POLD3 – DNA polymerase delta subunit 3 in Xenopus laevis

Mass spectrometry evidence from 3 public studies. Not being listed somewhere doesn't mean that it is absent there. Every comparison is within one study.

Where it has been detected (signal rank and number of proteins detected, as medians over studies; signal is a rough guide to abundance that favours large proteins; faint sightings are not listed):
oocytes; no. 1500 of 5100 (1 study)

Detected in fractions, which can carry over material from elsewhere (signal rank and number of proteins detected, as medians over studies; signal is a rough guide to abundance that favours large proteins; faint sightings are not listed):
egg extract, chromatin; no. 340 of 1200 (1 study)

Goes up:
sperm chromatin re-isolated from Xenopus laevis egg extract; UV-C irradiated DNA vs untreated DNA: 22x (n=4)
chromatin-bound proteins from sperm chromatin incubated in Xenopus laevis egg extract; UV-C (2000 J/m2) treated vs untreated sperm chromatin, both in mock-depleted extract: 4.2x (n=4)

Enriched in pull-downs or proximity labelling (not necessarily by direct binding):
antibody pull-downs from Xenopus laevis egg extract; SCAI-N antibody pull-down vs control IgG: 16x (n=4)
antibody pull-downs from Xenopus laevis egg extract; SCAI-C antibody pull-down vs control IgG: 18x (n=4)

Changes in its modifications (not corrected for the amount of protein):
S396 phosphorylation (Q52KS2): progesterone-matured Xenopus laevis oocytes injected with HA-TRIM21 mRNA; Gwl depletion vs control antibody, 4 h after germinal vesicle breakdown: 32x lower (n=5)
T397 phosphorylation (Q52KS2): progesterone-matured Xenopus laevis oocytes injected with HA-TRIM21 mRNA; Gwl depletion vs control antibody, at germinal vesicle breakdown: 7x lower (n=5)
T397 phosphorylation (Q52KS2): progesterone-matured Xenopus laevis oocytes injected with HA-TRIM21 mRNA; Gwl depletion vs control antibody, 4 h after germinal vesicle breakdown: 16x lower (n=5)